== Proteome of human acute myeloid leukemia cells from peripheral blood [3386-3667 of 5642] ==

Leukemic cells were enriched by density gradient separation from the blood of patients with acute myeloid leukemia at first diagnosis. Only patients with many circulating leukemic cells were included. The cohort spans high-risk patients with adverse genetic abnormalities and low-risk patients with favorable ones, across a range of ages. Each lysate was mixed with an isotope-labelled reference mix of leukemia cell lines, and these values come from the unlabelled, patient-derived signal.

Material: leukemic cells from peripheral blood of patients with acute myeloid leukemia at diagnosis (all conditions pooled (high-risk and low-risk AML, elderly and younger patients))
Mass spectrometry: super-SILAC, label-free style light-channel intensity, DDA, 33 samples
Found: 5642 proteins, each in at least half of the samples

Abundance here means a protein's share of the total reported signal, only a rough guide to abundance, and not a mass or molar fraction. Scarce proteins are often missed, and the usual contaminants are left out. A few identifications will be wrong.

TIMM8B [Q9Y5J9] [10 ppm]
FAM118B [Q9BPY3] [10 ppm, detected in 31 of 33]
GP1BA [P07359] [10 ppm, detected in 19 of 33]
JAGN1 [Q8N5M9] [10 ppm]
DDX55 [Q8NHQ9] [10 ppm]
UBE2A [P49459] [10 ppm]
SBNO1 [A3KN83] [10 ppm]
TMEM126A [Q9H061] [10 ppm]
FGFR1OP2 [Q9NVK5] [10 ppm, detected in 32 of 33]
GRAMD4 [Q6IC98] [10 ppm]
DNAJC1 [Q96KC8] [10 ppm]
GOLIM4 [O00461] [10 ppm]
DOP1A [Q5JWR5] [10 ppm, detected in 22 of 33]
MRPL22 [Q9NWU5] [10 ppm]
GNL2 [Q13823] [10 ppm]
TEX264 [Q9Y6I9] [10 ppm]
RNASE6 [Q93091] [10 ppm, detected in 21 of 33]
ZFPL1 [O95159] [10 ppm]
ATL2 [Q8NHH9] [10 ppm]
INPPL1 [O15357] [10 ppm]
RGPD3 [A6NKT7] [10 ppm, detected in 30 of 33]
DDX49 [Q9Y6V7] [10 ppm]
MICU2 [Q8IYU8] [10 ppm]
BRD2 [P25440] [10 ppm]
UHRF2 [Q96PU4] [10 ppm]
PITPNA [Q00169] [10 ppm, detected in 32 of 33]
TMEM70 [Q9BUB7] [10 ppm]
USF2 [Q15853] [10 ppm, detected in 32 of 33]
SP1 [P08047] [10 ppm]
PNKD [Q8N490] [10 ppm, detected in 27 of 33]
RSRC2 [Q7L4I2] [10 ppm]
TLR8 [Q9NR97] [10 ppm, detected in 23 of 33]
POLD3 [Q15054] [10 ppm]
SOAT1 [P35610] [10 ppm]
FIBP [O43427] [10 ppm]
MPV17 [P39210] [10 ppm]
DCP1A [Q9NPI6] [10 ppm]
WNK1 [Q9H4A3] [10 ppm]
BRK1 [Q8WUW1] [10 ppm]
ATG4B [Q9Y4P1] [10 ppm]
RIOX2 [Q8IUF8] [10 ppm]
RANBP9 [Q96S59] [10 ppm]
APOO [Q9BUR5] [10 ppm, detected in 32 of 33]
EPB41L3 [Q9Y2J2] [10 ppm, detected in 30 of 33]
XPC [Q01831] [10 ppm]
IDUA [P35475] [10 ppm, detected in 31 of 33]
RUSF1 [Q96GQ5] [10 ppm]
FANCI [Q9NVI1] [10 ppm]
GCSH [P23434] [10 ppm]
KDSR [Q06136] [10 ppm, detected in 32 of 33]
DIAPH2 [O60879] [10 ppm, detected in 32 of 33]
BICD2 [Q8TD16] [10 ppm, detected in 32 of 33]
HTATIP2 [Q9BUP3] [10 ppm, detected in 31 of 33]
DNAAF10 [Q96MX6] [10 ppm]
ARAF [P10398] [10 ppm]
NAAA [Q02083] [10 ppm]
CARD19 [Q96LW7] [9.9 ppm]
UBL4A [P11441] [9.9 ppm]
DDHD1 [Q8NEL9] [9.9 ppm]
MCEMP1 [Q8IX19] [9.9 ppm]
OAS3 [Q9Y6K5] [9.9 ppm, detected in 30 of 33]
PPIP5K2 [O43314] [9.9 ppm, detected in 32 of 33]
C11orf68 [Q9H3H3] [9.9 ppm, detected in 32 of 33]
TGFBRAP1 [Q8WUH2] [9.9 ppm]
BAG1 [Q99933] [9.9 ppm]
LSM12 [Q3MHD2] [9.9 ppm]
NAIP [Q13075] [9.9 ppm, detected in 27 of 33]
PHF3 [Q92576] [9.9 ppm]
SIAE [Q9HAT2] [9.8 ppm, detected in 30 of 33]
MRC2 [Q9UBG0] [9.8 ppm]
ACAD8 [Q9UKU7] [9.8 ppm, detected in 31 of 33]
GIT1 [Q9Y2X7] [9.8 ppm]
CFDP1 [Q9UEE9] [9.8 ppm]
FLAD1 [Q8NFF5] [9.8 ppm]
PMM2 [O15305] [9.8 ppm]
EIF4G3 [O43432] [9.8 ppm]
CCDC43 [Q96MW1] [9.8 ppm]
CMTR1 [Q8N1G2] [9.7 ppm]
NT5DC1 [Q5TFE4] [9.7 ppm]
RHOC [P08134] [9.7 ppm, detected in 31 of 33]
PELO [Q9BRX2] [9.7 ppm]
EMC7 [Q9NPA0] [9.7 ppm]
CDC27 [P30260] [9.7 ppm]
CIB1 [Q99828] [9.7 ppm, detected in 32 of 33]
MRPL43 [Q8N983] [9.7 ppm, detected in 32 of 33]
CRYZL1 [O95825] [9.7 ppm]
EHHADH [Q08426] [9.7 ppm, detected in 32 of 33]
MRPL17 [Q9NRX2] [9.7 ppm]
PHKB [Q93100] [9.7 ppm]
HACD4 [Q5VWC8] [9.6 ppm, detected in 32 of 33]
POLR2G [P62487] [9.6 ppm]
NUBP2 [Q9Y5Y2] [9.6 ppm, detected in 32 of 33]
CDC23 [Q9UJX2] [9.6 ppm]
FADS2 [O95864] [9.6 ppm]
UBXN6 [Q9BZV1] [9.6 ppm]
ITPR3 [Q14573] [9.6 ppm]
SMARCAD1 [Q9H4L7] [9.6 ppm]
HEXIM1 [O94992] [9.6 ppm]
MED14 [O60244] [9.6 ppm]
STRN4 [Q9NRL3] [9.6 ppm]
ACP2 [P11117] [9.5 ppm, detected in 32 of 33]
FLNC [Q14315] [9.5 ppm, detected in 21 of 33]
ERG28 [Q9UKR5] [9.5 ppm]
MYO1E [Q12965] [9.5 ppm]
CLCN3 [P51790] [9.5 ppm, detected in 30 of 33]
ACSS2 [Q9NR19] [9.5 ppm, detected in 32 of 33]
DRG2 [P55039] [9.5 ppm, detected in 32 of 33]
PCYT2 [Q99447] [9.5 ppm]
RBM19 [Q9Y4C8] [9.4 ppm]
TXNL4A [P83876] [9.4 ppm]
ALG6 [Q9Y672] [9.4 ppm, detected in 32 of 33]
SDR39U1 [Q9NRG7] [9.4 ppm]
ALCAM [Q13740] [9.4 ppm, detected in 30 of 33]
CLIP1 [P30622] [9.4 ppm]
ZZEF1 [O43149] [9.4 ppm]
TIMP1 [P01033] [9.4 ppm, detected in 30 of 33]
CLUH [O75153] [9.4 ppm]
TIMM29 [Q9BSF4] [9.4 ppm, detected in 32 of 33]
ANAPC7 [Q9UJX3] [9.4 ppm]
MNAT1 [P51948] [9.4 ppm]
VEZF1 [Q14119] [9.4 ppm]
CEACAM6 [P40199] [9.4 ppm, detected in 23 of 33]
QTRT1 [Q9BXR0] [9.3 ppm]
MED8 [Q96G25] [9.3 ppm]
MTRES1 [Q9P0P8] [9.3 ppm, detected in 32 of 33]
ACYP1 [P07311] [9.3 ppm, detected in 32 of 33]
UBR7 [Q8N806] [9.3 ppm]
EIF2AK4 [Q9P2K8] [9.3 ppm]
GOSR1 [O95249] [9.3 ppm]
CD34 [P28906] [9.3 ppm, detected in 21 of 33]
NDRG3 [Q9UGV2] [9.3 ppm, detected in 31 of 33]
ARL6IP4 [Q66PJ3] [9.3 ppm, detected in 32 of 33]
TPSAB1/TPSB2 [Q15661] [9.3 ppm, detected in 19 of 33]
ZNF185 [O15231] [9.2 ppm, detected in 22 of 33]
CCDC134 [Q9H6E4] [9.2 ppm]
TOMM34 [Q15785] [9.2 ppm, detected in 32 of 33]
COIL [P38432] [9.2 ppm]
VNN1 [O95497] [9.2 ppm, detected in 22 of 33]
DAXX [Q9UER7] [9.2 ppm]
IL18 [Q14116] [9.2 ppm, detected in 32 of 33]
GADD45GIP1 [Q8TAE8] [9.2 ppm]
SLC25A15 [Q9Y619] [9.2 ppm]
RBMXL1 [Q96E39] [9.2 ppm]
IPO8 [O15397] [9.2 ppm]
CNOT2 [Q9NZN8] [9.2 ppm]
UBASH3B [Q8TF42] [9.2 ppm, detected in 30 of 33]
RPL36A [P83881] [9.1 ppm, detected in 29 of 33]
LHPP [Q9H008] [9.1 ppm, detected in 31 of 33]
EHMT1 [Q9H9B1] [9.1 ppm]
LEMD3 [Q9Y2U8] [9.1 ppm]
REPS2 [Q8NFH8] [9.1 ppm, detected in 19 of 33]
GALK2 [Q01415] [9.1 ppm]
STX18 [Q9P2W9] [9.1 ppm]
PANK4 [Q9NVE7] [9.1 ppm]
ZMYM3 [Q14202] [9.1 ppm]
ICAM1 [P05362] [9.1 ppm]
TMEM87A [Q8NBN3] [9.1 ppm]
TAF4 [O00268] [9.1 ppm]
COL6A1 [P12109] [9.1 ppm, detected in 32 of 33]
TIMM10 [P62072] [9.1 ppm, detected in 31 of 33]
UBE3C [Q15386] [9.1 ppm]
COPS7A [Q9UBW8] [9.1 ppm]
TOR2A [Q5JU69] [9.1 ppm]
GK/GK3 [P32189] [9.1 ppm]
RCC1L [Q96I51] [9.1 ppm]
MRPL27 [Q9P0M9] [9 ppm]
ARMC1 [Q9NVT9] [9 ppm]
CASP10 [Q92851] [9 ppm, detected in 32 of 33]
NCOR1 [O75376] [9 ppm]
C6orf120 [Q7Z4R8] [9 ppm]
DPP9 [Q86TI2] [9 ppm]
TACC1 [O75410] [9 ppm, detected in 32 of 33]
GNG10/DNAJC25 [P50151] [9 ppm, detected in 32 of 33]
GTF2E1 [P29083] [9 ppm]
FMR1 [Q06787] [9 ppm]
SAR1B [Q9Y6B6] [9 ppm]
POLB [P06746] [9 ppm]
BAK1 [Q16611] [9 ppm]
HBM [Q6B0K9] [9 ppm, detected in 18 of 33]
SFSWAP [Q12872] [9 ppm]
CLASP1 [Q7Z460] [8.9 ppm]
C2CD5 [Q86YS7] [8.9 ppm]
VWA8 [A3KMH1] [8.9 ppm]
PRIMPOL [Q96LW4] [8.9 ppm, detected in 18 of 33]
CASP6 [P55212] [8.9 ppm, detected in 29 of 33]
HLA-E [P13747] [8.9 ppm, detected in 31 of 33]
TIMM17B [O60830] [8.9 ppm]
ZNF852 [Q6ZMS4] [8.9 ppm]
YTHDF2 [Q9Y5A9] [8.9 ppm]
COX15 [Q7KZN9] [8.8 ppm]
DMXL2 [Q8TDJ6] [8.8 ppm, detected in 32 of 33]
HDAC6 [Q9UBN7] [8.8 ppm]
BLOC1S1 [P78537] [8.8 ppm]
ACY1 [Q03154] [8.8 ppm, detected in 32 of 33]
MICU1 [Q9BPX6] [8.8 ppm]
STRIP1 [Q5VSL9] [8.8 ppm]
NDUFB8 [O95169] [8.8 ppm]
CTSW [P56202] [8.8 ppm, detected in 24 of 33]
NPC1 [O15118] [8.8 ppm]
FNTB [P49356] [8.8 ppm]
PHKA2 [P46019] [8.8 ppm]
AMPD3 [Q01432] [8.8 ppm, detected in 29 of 33]
NEMF [O60524] [8.8 ppm]
L2HGDH [Q9H9P8] [8.7 ppm]
ABHD17B [Q5VST6] [8.7 ppm]
RABL3 [Q5HYI8] [8.7 ppm]
UXS1 [Q8NBZ7] [8.7 ppm, detected in 32 of 33]
SIRT2 [Q8IXJ6] [8.7 ppm]
TTC9C [Q8N5M4] [8.7 ppm, detected in 31 of 33]
MCAT [Q8IVS2] [8.7 ppm]
MARCKS [P29966] [8.7 ppm, detected in 30 of 33]
CLU [P10909] [8.7 ppm, detected in 21 of 33]
GOSR2 [O14653] [8.7 ppm]
NELFE [P18615] [8.7 ppm]
TTC38 [Q5R3I4] [8.6 ppm, detected in 32 of 33]
CCDC88B [A6NC98] [8.6 ppm, detected in 32 of 33]
HECTD3 [Q5T447] [8.6 ppm]
RNGTT [O60942] [8.6 ppm]
CLCC1 [Q96S66] [8.6 ppm, detected in 31 of 33]
CPSF4 [O95639] [8.6 ppm]
NF1 [P21359] [8.6 ppm, detected in 30 of 33]
MCC [P23508] [8.6 ppm, detected in 32 of 33]
POLR1E [Q9GZS1] [8.6 ppm]
WDR33 [Q9C0J8] [8.6 ppm]
STK11IP [Q8N1F8] [8.6 ppm]
TXLNA [P40222] [8.6 ppm]
DDX10 [Q13206] [8.6 ppm]
TMPPE [Q6ZT21] [8.6 ppm]
GFM2 [Q969S9] [8.6 ppm]
KRAS [P01116] [8.5 ppm]
PDE4DIP [Q5VU43] [8.5 ppm, detected in 32 of 33]
KAT7 [O95251] [8.5 ppm]
MARCHF5 [Q9NX47] [8.5 ppm]
OMA1 [Q96E52] [8.5 ppm]
HSPA13 [P48723] [8.5 ppm]
PNPO [Q9NVS9] [8.5 ppm, detected in 31 of 33]
GTF2E2 [P29084] [8.5 ppm]
INTS6 [Q9UL03] [8.5 ppm]
PARP14 [Q460N5] [8.5 ppm, detected in 29 of 33]
RAP2C [Q9Y3L5] [8.4 ppm]
TBC1D9B [Q66K14] [8.4 ppm]
DHCR24 [Q15392] [8.4 ppm]
NAT14 [Q8WUY8] [8.4 ppm, detected in 30 of 33]
OAS2 [P29728] [8.4 ppm, detected in 29 of 33]
SEPHS2 [Q99611] [8.4 ppm]
GNL1 [P36915] [8.4 ppm, detected in 32 of 33]
WASHC3 [Q9Y3C0] [8.4 ppm]
EFR3A [Q14156] [8.4 ppm]
MAFG [O15525] [8.4 ppm]
SEC24A [O95486] [8.4 ppm]
TIGAR [Q9NQ88] [8.4 ppm]
RGS19 [P49795] [8.4 ppm, detected in 31 of 33]
LDAH [Q9H6V9] [8.4 ppm]
PRPF39 [Q86UA1] [8.4 ppm]
SDHD [O14521] [8.4 ppm, detected in 32 of 33]
NADK [O95544] [8.4 ppm, detected in 27 of 33]
CDC16 [Q13042] [8.3 ppm]
GOPC [Q9HD26] [8.3 ppm]
MMAB [Q96EY8] [8.3 ppm, detected in 31 of 33]
METTL1 [Q9UBP6] [8.3 ppm]
SNRNP27 [Q8WVK2] [8.3 ppm, detected in 29 of 33]
OFD1 [O75665] [8.3 ppm]
CLEC16A [Q2KHT3] [8.3 ppm, detected in 32 of 33]
OGA [O60502] [8.3 ppm]
MTIF2 [P46199] [8.3 ppm]
GP1BB [P13224] [8.3 ppm, detected in 19 of 33]
NRF1 [Q16656] [8.3 ppm]
CEP170 [Q5SW79] [8.3 ppm, detected in 32 of 33]
TM9SF1 [O15321] [8.3 ppm]
APLP2 [Q06481] [8.3 ppm, detected in 32 of 33]
NUDT16L1 [Q9BRJ7] [8.3 ppm]
DNASE2 [O00115] [8.2 ppm, detected in 31 of 33]
RREB1 [Q92766] [8.2 ppm]
PLSCR1 [O15162] [8.2 ppm]
ELMOD2 [Q8IZ81] [8.2 ppm, detected in 32 of 33]
JAK1 [P23458] [8.2 ppm]
ASXL2 [Q76L83] [8.2 ppm, detected in 26 of 33]
PSME3IP1 [Q9GZU8] [8.2 ppm]
NDC1 [Q9BTX1] [8.2 ppm]
COMMD7 [Q86VX2] [8.2 ppm, detected in 32 of 33]
RASA1 [P20936] [8.2 ppm]
FASTKD5 [Q7L8L6] [8.2 ppm]